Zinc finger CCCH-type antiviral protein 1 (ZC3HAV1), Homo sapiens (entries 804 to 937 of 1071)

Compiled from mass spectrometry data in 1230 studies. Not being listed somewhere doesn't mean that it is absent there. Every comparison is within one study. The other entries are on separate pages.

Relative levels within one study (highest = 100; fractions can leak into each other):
PNT2 cells membranes 100, SK-BR-3 cells membranes 42, Caco-2 cells membranes 27
fractions of trophectoderm stem cells: extracellular vesicles 100, whole 71, nanovesicles 43
CAL-33 cells 100, Jurkat cells 60, HEK293T cells 43, SK-N-AS cells 42
HuH-1 cells 100, HuH-6 cells 64, PLC/PRF/5 cells 63, SNU-387 cells 60, down to Hep3B cells 27
NCI-H1975 cells 100, A431 cells 79, K562 cells 78, NCI-H2030 cells 70, down to MCF7 cells 44
Panc 10.05 cells 100, SW1990 cells 84, PANC-1 cells 82, HPAC cells 81, down to AsPC-1 cells 56
HuH-1 cells 100, Huh-6 cells 64, PLC/PRF/5 cells 62, SNU-387 cells 59, down to Hep3B cells 27
NCI-H1975 cells culture medium 100, NCI-H1437 cells culture medium 57, NCI-H23 cells culture medium 37
PANC-1 and stellate cell co-culture 100, PANC-1 cells 83
KURAMOCHI cells 100, CaOV3 cells 91, IGROV1 cells 90, A2780 cells 84, down to NIH:OVCAR-3 cells 50
bone marrow reticulocytes 100, reticulocytes 57, red blood cells 20
fractions of HEK293T cells: microsomes 100, SEC61b-positive ER membrane vesicles 65, whole 43
fractions of MDA-MB-231 cells: small extracellular vesicles 100, motile vesicles 64, blebbisomes 62, large extracellular vesicles 46

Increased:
dBET6-resistant vs parental [human A1847 ovarian cancer cells]: 1.5-fold (n=4)
thalidomide-degrader-resistant vs parental [human A1847 ovarian cancer cells]: 1.5-fold (n=4)
influenza A virus infection (18 h) vs mock [human A549 cells]: 1.9-fold (n=3)
nsp15 H235A EndoU mutant vs wild-type SARS-CoV-2 (72 h) [human stem cell-derived lung alveolar type II epithelial cells]: 1.6-fold (n=3)
7 days storage vs immediate processing, citrate tube [large extracellular vesicles isolated from blood plasma of healthy adults]: quantified only in Citrate 7 d (n=3)
bone marrow (immature) reticulocytes vs circulating reticulocytes [human bone marrow reticulocytes vs human circulating reticulocytes isolated from peripheral blood]: 1.7-fold (n=4)
BT-549 triple-negative breast cancer cells vs non-tumorigenic MCF-10A cells [human BT-549 breast cancer cells vs human MCF-10A breast epithelial cells]: 1.5-fold (n=9)
RS-35d (20 µM, 24 h) vs DMSO vehicle [human BxPC-3 pancreatic ductal adenocarcinoma cells]: 1.9-fold (n=3)
TNFa-mix vs untreated [human Caco-2 cells]: 1.6-fold (n=6)
ancestral SARS-CoV-2 (3 days) vs UV-inactivated ancestral virus [human Calu-3 lung adenocarcinoma cells]: 1.3-fold (n=3)
ancestral SARS-CoV-2 (3 days) vs not infected [human Calu-3 lung adenocarcinoma cells]: 1.3-fold (n=3)
alpha variant SARS-CoV-2 (3 days) vs not infected [human Calu-3 lung adenocarcinoma cells]: 1.4-fold (n=3)
ancestral SARS-CoV-2 (7 days) vs not infected [human Calu-3 lung adenocarcinoma cells]: 1.3-fold (n=3)
alpha variant SARS-CoV-2 (7 days) vs not infected [human Calu-3 lung adenocarcinoma cells]: 1.5-fold (n=3)
influenza A virus infection vs mock [human cultured cells]: 1.6-fold (n=3)
toxic epidermal necrolysis vs healthy skin [pan-cytokeratin-positive keratinocytes laser-microdissected from FFPE skin biopsies of people]: 1.7-fold (n=5)
orthochromatic stage vs polychromatophilic stage [FACS-sorted erythroid cells from in vitro differentiation of human CD34+ hematopoietic stem and progenitor cells]: 1.5-fold (n=4)
Sendai virus infection vs uninfected [subcellular fractions of human fibroblast cells]: 1.7-fold (n=3)
Sendai virus (6 h) vs uninfected [human fibroblast cells]: 1.5-fold (n=2)
Sendai virus (8 h) vs uninfected [human fibroblast cells]: 2.1-fold (n=2)
HSV-1 infection 36 h vs 0 h [human gingival fibroblasts cultured in vitro]: 3.2-fold (n=3)
HSV-1 infection 48 h vs 0 h [human gingival fibroblasts cultured in vitro]: 3.2-fold (n=3)
HSV-1 infection 72 h vs 0 h [human gingival fibroblasts cultured in vitro]: 2.9-fold (n=3)
V8 protease (24 h) vs vehicle control [culture medium of human HaCaT keratinocytes]: 2.2-fold (n=5)
USP18 knockout vs wild type, both treated with IFN [human HAP1 cells]: 1.7-fold (n=3)
IFNα2a vs untreated, in USP18 knockout [human HAP1 cells]: 1.9-fold (n=3)
CSC-enriched spheroids in serum-free 3D culture vs adherent parental cells in serum-containing medium [human HCT116 colorectal cancer cells]: 1.8-fold (n=3)
SMARCA4 knockdown vs control [human HDMB03 Group 3 medulloblastoma cells]: 1.6-fold (n=4)
TSPAN2 overexpression vs CD63 overexpression [extracellular vesicles from human HEK-293T cells]: 1.5-fold (n=3)
LYSET knockout vs wild type [lysosomes purified from human HEK293T cells]: 1.6-fold (n=3)
simvastatin (25 µM, 48 h) vs vehicle control [human HepG2 cells]: 2.4-fold (n=3, technical repeats)
HCMV infection (48 h) vs mock, in wild-type cells [human HFF-1 foreskin fibroblasts]: 2.6-fold (n=4)
HCMV infection (72 h) vs mock, in wild-type cells [human HFF-1 foreskin fibroblasts]: 2.7-fold (n=4)
HCMV infection (48 h) vs mock, in ZAP knockout cells [human HFF-1 foreskin fibroblasts]: 37-fold (n=4)
HCMV infection (72 h) vs mock, in ZAP knockout cells [human HFF-1 foreskin fibroblasts]: 30-fold (n=4)
MG132 (from 2 h after infection) vs no MG132, in vaccinia virus infection at 12 h [human HFFF-TERT fibroblasts]: 1.9-fold (n=3)
MVA infection with cytosine arabinoside (18 h) vs mock-infected [human HFFF-TERT telomerase-immortalised foreskin fibroblasts]: 7.8-fold (n=2)
heat-inactivated MVA (18 h) vs mock-infected [human HFFF-TERT telomerase-immortalised foreskin fibroblasts]: 4-fold (n=2)
50 µM mitragynine (24 h) vs DMSO vehicle [human HT-29 colorectal adenocarcinoma cells]: 1.6-fold (n=5)
day 4 of differentiation vs day 0 iPSCs [human Ff-I01 iPSCs differentiated into hepatocyte-like cells in 2D culture]: 1.8-fold (n=2)
day 7 of differentiation vs day 0 iPSCs [human Ff-I01 iPSCs differentiated into hepatocyte-like cells in 2D culture]: 2.2-fold (n=3)
day 9 of differentiation vs day 0 iPSCs [human Ff-I01 iPSCs differentiated into hepatocyte-like cells in 2D culture]: 1.7-fold (n=3)
day 11 of differentiation vs day 0 iPSCs [human Ff-I01 iPSCs differentiated into hepatocyte-like cells in 2D culture]: 1.4-fold (n=3); this study has 3 more such comparisons
pitavastatin (24 h) vs DMSO, in BRAF-inhibitor resistant cells [human K029A melanoma cells]: 1.7-fold (n=3)
pitavastatin (24 h) vs DMSO, in LacZ-expressing cells [chronically BRAF-inhibitor adapted human K029A melanoma cells]: 2.2-fold (n=3)
M1 macrophages vs monocytes [monocyte-derived myeloid cells from healthy human blood donors vs monocytes from healthy human blood donors]: 1.9-fold (n=3)
M2 macrophages vs monocytes [monocyte-derived myeloid cells from healthy human blood donors vs monocytes from healthy human blood donors]: 1.8-fold (n=3)
radioresistant vs parental (radiosensitive) [human MDA-MB-231 triple-negative breast cancer cells]: 1.6-fold (n=3)
Plasmax vs DMEM culture medium [human MDA-MB-231BR breast cancer cells]: quantified only in Plasmax (n=3)
CPYPP (10 µM, 24 h) vs untreated [human MDA-MB-435 cells]: 2-fold (n=2)
doxycycline-induced EWSR1-FLI1 knockdown vs untreated [human MHH-ES-1 Ewing sarcoma cells with doxycycline-inducible EWSR1-FLI1 shRNA]: 1.6-fold (n=3)
LPS (100 ng/ml, 4 h) vs unstimulated [CD14+ monocytes purified from human peripheral blood and cultured 4 h in RPMI with 5% FCS]: 2.6-fold (n=5)
M1 polarization (LPS + IFN-gamma) vs M2 polarization (IL-4 + IL-13) [in vitro polarized macrophages derived from blood monocytes of healthy donors]: 2.1-fold (n=3)
day 120 vs day 40 in hSYN1::dTomato+ neurons [hSYN1::dTomato-positive cells FACS-sorted from telencephalic organoids grown from human H9 dual reporter stem cells]: 2.1-fold (n=3)
ATG9A knockout vs sgGAL4 control [human OVCAR-8 ovarian cancer cells]: 2.3-fold (n=3)
acinar cell carcinoma vs normal [formalin-fixed paraffin-embedded pancreas tissue from people]: 1.7-fold (n=9)
long-term zinc treatment vs untreated [human PC-3 prostate cancer cells]: 1.7-fold (n=3)
48 h after enzymatic dissociation vs undissociated monolayer [human induced pluripotent stem cell-derived retinal pigment epithelium monolayers]: 1.3-fold (n=3)
Japanese encephalitis virus infection vs mock [human SK-N-SH neuroblastoma cells]: 1.7-fold (n=3)
West Nile virus infection vs mock [human SK-N-SH neuroblastoma cells]: 1.6-fold (n=3)
500 nM decitabine vs untreated [human SKOV3-IP1 ovarian cancer cells]: 1.5-fold (n=3)
IFNγ priming vs no priming, both infected with EPEC-0 for 2 h [human SNU-C5 colorectal cancer cells]: 1.3-fold (n=2)
IFNγ priming vs no priming, both infected with EPEC-1 for 2 h [human SNU-C5 colorectal cancer cells]: 1.4-fold (n=2)
semantic dementia vs non-demented controls [laser-microdissected grey matter of temporal cortex from human post-mortem brain]: 1.9-fold (n=22)
early-onset Alzheimer's disease vs age-matched cognitively unimpaired younger controls [post-mortem middle temporal lobe grey matter from human donors]: 1.8-fold (n=11)
late-onset Alzheimer's disease vs age-matched cognitively unimpaired older controls [post-mortem middle temporal lobe grey matter from human donors]: 1.6-fold (n=31)
LPS (100 ng/ml, 8 h) vs unstimulated [PMA-differentiated human THP-1 cells expressing dCas9-KRAB (CRISPRi)]: 1.9-fold (n=6)
40 nM bis-HTE-dd-cGAMP for 18 h vs untreated [human THP-1 monocytic cells]: 3-fold (n=4)
MVA infection (12 h) vs mock-infected (12 h) [PMA-differentiated human THP-1 macrophages]: 1.7-fold (n=2)
MVA infection with cytosine arabinoside (12 h) vs mock-infected (12 h) [PMA-differentiated human THP-1 macrophages]: 1.9-fold (n=2)
heat-inactivated MVA (12 h) vs mock-infected (12 h) [PMA-differentiated human THP-1 macrophages]: 1.7-fold (n=2)
LPS + IFNγ (48 h) vs PBS control [PMA-differentiated human THP-1 macrophages]: 2.4-fold (n=4)
M1-like polarization (IFN-gamma + LPS) vs M0 macrophages [PMA-differentiated human THP-1 macrophages]: 1.6-fold (n=3)
IFN-γ (24 h) vs untreated control at 24 h [human U-2 OS osteosarcoma cells]: 2-fold (n=3)

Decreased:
day 43 vs day 0 of differentiation [human cerebral organoids derived from stem cells]: 1.7-fold (n=4)
cortical organoids (IDMA medium) vs undifferentiated iPSCs [10-week cortical organoids differentiated from human induced pluripotent stem cells vs human induced pluripotent stem cells (UCLiOO017-A-1 line)]: 26-fold (n=3)
cortical organoids (BrainPhys medium) vs undifferentiated iPSCs [10-week cortical organoids differentiated from human induced pluripotent stem cells vs human induced pluripotent stem cells (UCLiOO017-A-1 line)]: 19-fold (n=3)
14 days of differentiation (PBS) vs undifferentiated [human neural stem cells differentiated in culture for 14 days vs human neural stem cells in culture]: 2.4-fold (n=3)
30 days of differentiation vs undifferentiated stem cells [human neocortex-derived neuroepithelial stem cell cultures]: 1.7-fold (n=3)
60 days of differentiation vs undifferentiated stem cells [human neocortex-derived neuroepithelial stem cell cultures]: 2.3-fold (n=3)
embryoid bodies vs iPSCs [embryoid bodies differentiated from human hi12 iPSCs vs human hi12 induced pluripotent stem cells]: 1.9-fold (n=3)
embryoid body differentiation vs undifferentiated stem cells [embryoid bodies differentiated from human H9 embryonic stem cells vs human H9 embryonic stem cells]: 1.6-fold (n=3)
day 12 of hepatogenic differentiation vs day 0 undifferentiated [human induced pluripotent stem cells undergoing hepatogenic differentiation]: 3.2-fold (n=4)
day 12 of HC3X differentiation vs day 0 undifferentiated [human induced pluripotent stem cells undergoing hepatogenic differentiation]: 3.5-fold (n=4)
day 20 of HC3X differentiation vs day 0 undifferentiated [human induced pluripotent stem cells undergoing hepatogenic differentiation]: 4.3-fold (n=4)
vaccinia virus 8 h vs 18 h mock [human HFFF-TERT fibroblasts]: 1.4-fold (n=3)
vaccinia virus 12 h vs 18 h mock [human HFFF-TERT fibroblasts]: 1.6-fold (n=3)
vaccinia virus 18 h vs 18 h mock [human HFFF-TERT fibroblasts]: 1.7-fold (n=3)
vaccinia virus infection (18 h) vs mock [human HFFF-TERT fibroblasts, cell-surface glycoprotein enrichment]: 2.5-fold (n=2)
ATRA (10 µM, 72 h) vs no ATRA, wild type [human HL-60 cells]: 1.8-fold (n=2)
ionizing radiation-induced senescence vs proliferating cells [human hTERT RPE-1 retinal pigment epithelial cells]: 1.7-fold (n=4)
Inflachromene (5 days) vs untreated [proliferative early-passage human IMR90 lung fibroblasts]: 1.7-fold (n=3)
Ngn2-induced neurons (18 days) vs hiPSCs [human hiPSC-derived Ngn2-induced neurons vs human hiPSCs]: 5.7-fold (n=2)
day 1 vs day 0 of neuronal differentiation [H9 human embryonic stem cells differentiating into induced neurons by NGN2 induction]: 1.4-fold (n=2)
day 2 vs day 0 of neuronal differentiation [H9 human embryonic stem cells differentiating into induced neurons by NGN2 induction]: 2.2-fold (n=2)
day 4 vs day 0 of neuronal differentiation [H9 human embryonic stem cells differentiating into induced neurons by NGN2 induction]: 3.4-fold (n=2)
day 6 vs day 0 of neuronal differentiation [H9 human embryonic stem cells differentiating into induced neurons by NGN2 induction]: 4-fold (n=2); this study has 3 more such comparisons
9 days of differentiation vs undifferentiated iPSCs [human iPSC-derived NGN2-induced glial-free excitatory neurons (igNeurons) differentiated from iPSCs]: 1.9-fold (n=3)
day 7 of neuronal induction vs undifferentiated iPSCs [human iPSC-derived cells carrying doxycycline-inducible NGN2, cultured feeder-free]: 5.9-fold (n=3)
day 14 of neuronal induction vs undifferentiated iPSCs [human iPSC-derived cells carrying doxycycline-inducible NGN2, cultured feeder-free]: 4.7-fold (n=3)
day 60 vs day 5 of maturation, wild type [human iPSC-derived cardiomyocytes]: 7.4-fold (n=3)
day 60 vs day 5 of maturation, cTnC D65A mutant [human iPSC-derived cardiomyocytes]: 7.2-fold (n=3)
day 3 of neuronal differentiation vs undifferentiated iPSCs [human KOLF2.1J iPSCs differentiated into neurons in culture]: 2.9-fold (n=5)
day 7 of neuronal differentiation vs undifferentiated iPSCs [human KOLF2.1J iPSCs differentiated into neurons in culture]: 12-fold (n=5)
day 10 of neuronal differentiation vs undifferentiated iPSCs [human KOLF2.1J iPSCs differentiated into neurons in culture]: 15-fold (n=5)
day 14 of neuronal differentiation vs undifferentiated iPSCs [human KOLF2.1J iPSCs differentiated into neurons in culture]: 13-fold (n=5); this study has 2 more such comparisons
day 3 vs day 0 of doxycycline-induced NGN3 differentiation [human NGN3-inducible iPSC-derived neurons (NGN3m line) differentiated in culture]: 3.2-fold (n=3)
day 5 vs day 0 of doxycycline-induced NGN3 differentiation [human NGN3-inducible iPSC-derived neurons (NGN3m line) differentiated in culture]: 4.1-fold (n=3)
apalutamide-resistant vs parental [human LNCaP prostate cancer cells grown as 3D organoids in matrix]: 1.7-fold (n=4)
FGF4 (24 h) vs control [human MCF-7 breast cancer cells]: 2.8-fold (n=3)
formalin-fixed paraffin-embedded vs fresh frozen preservation [WHO grade I meningioma tumour tissue from patients]: 1.6-fold (n=8)
10 nM crenolanib plus 50 nM HPI-1 vs DMSO control [extracellular vesicles secreted by human MOLM-14 acute myeloid leukemia cells]: 1.3-fold (n=3)
M2a (M-CSF, then IL-4 and IL-13) vs M1 (GM-CSF, then LPS and IFN-γ) [primary human monocyte-derived macrophages differentiated in vitro from blood CD14+ monocytes]: 2.8-fold (n=4)
M2c (M-CSF, then IL-10) vs M1 (GM-CSF, then LPS and IFN-γ) [primary human monocyte-derived macrophages differentiated in vitro from blood CD14+ monocytes]: 4-fold (n=4)
neural progenitor cells vs pluripotent stem cells [neural progenitor cells differentiated from human induced pluripotent stem cells vs human induced pluripotent stem cells]: quantified only in iPSC (n=6)
day 21 neural stem cells vs day 0 iPSCs [3D neural stem cell spheroids derived from human SBAD2 iPSCs by neural induction vs human SBAD2 induced pluripotent stem cells]: 4.3-fold (n=5)
erythrocytes vs circulating reticulocytes [human erythrocytes isolated from peripheral blood vs human circulating reticulocytes isolated from peripheral blood]: 2.5-fold (n=4)
day 3 vs day 0 of neuronal induction, 2D culture [human ReNcell neural stem cells differentiated into neurons]: 1.5-fold (n=2)
day 8 vs day 0 of neuronal induction, 2D culture [human ReNcell neural stem cells differentiated into neurons]: 1.5-fold (n=2)
day 18 vs day 0 of neuronal induction, 2D culture [human ReNcell neural stem cells differentiated into neurons]: 1.6-fold (n=2)
KSFM vs MEM culture medium in RWPE-1 cells [human RWPE-1 benign prostate epithelial cells]: 1.6-fold (n=3)